# Amdhd2 (N-acetylglucosamine-6-phosphate deacetylase) in Rattus norvegicus [Q5BJY6]

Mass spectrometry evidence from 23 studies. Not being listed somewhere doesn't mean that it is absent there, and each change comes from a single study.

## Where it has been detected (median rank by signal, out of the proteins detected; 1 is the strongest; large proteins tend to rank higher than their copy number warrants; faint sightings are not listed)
- NR8383 cells — rank 680 of 3700 (2 studies, 660 to 710)
- NR8383 macrophages — rank 620 of 1300 (1 study)
- kidney — rank 1400 of 5100 (5 studies, 1300 to 2400)
- bone marrow mesenchymal stromal cells — rank 2100 of 7300 (1 study)
- spleen — rank 1600 of 2600 (1 study)
- cardiomyocytes — rank 2000 of 3000 (1 study)
- cardiac fibroblasts — rank 1900 of 2800 (1 study)
- Sertoli cells — rank 2500 of 4400 (1 study)
- testis — rank 2900 of 5600 (1 study)
- PC12 cells — rank 2500 of 3900 (1 study)
- spinal cord — rank 2700 of 3900 (2 studies, 2000 to 3400)
- kidney tubules — rank 3300 of 5900 (1 study)
- INS-1 cells — rank 3200 of 5000 (1 study)
- spermatocytes — rank 2900 of 4300 (1 study)
- cultured neuronal cells — rank 3700 of 6300 (1 study)
- frontal cortex — rank 3200 of 4800 (1 study)
- neurointermediate lobe of pituitary — rank 4000 of 7000 (1 study)
- lung — rank 4300 of 7600 (2 studies, 3000 to 5500)
- INS-1E cells — rank 5400 of 10000 (1 study)
- glomerulus — rank 4300 of 6200 (1 study)

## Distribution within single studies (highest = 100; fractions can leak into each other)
- kidney 100, skeletal muscle 32, testis 30, lung 26
- fractions of INS-1E cells: cytoplasm 100, whole 30, membranes 3

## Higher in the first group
- hypoxia-ischemia with placebo vs sham surgery — right brain hemisphere of postnatal day 7 Wistar rat pups — 2× (n=12)
- Tbx18 transduction vs GFP transduction — neonatal rat ventricular myocytes in culture — 1.5× (n=5)

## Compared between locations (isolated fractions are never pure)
- cytoplasm vs total lysate — Rattus norvegicus INS-1E cells — 2.6× higher (n=3)
- membrane fraction vs total lysate — Rattus norvegicus INS-1E cells — 12× lower (n=3)
- kidney vs lung — Rattus norvegicus — 4.3× higher (n=8, technical repeats)
- lung vs kidney — Rattus norvegicus — 4.2× lower (n=4)
- leg muscle vs kidney — Rattus norvegicus — 2.9× lower (n=4)
- testis vs kidney — Rattus norvegicus — 3.2× lower (n=4)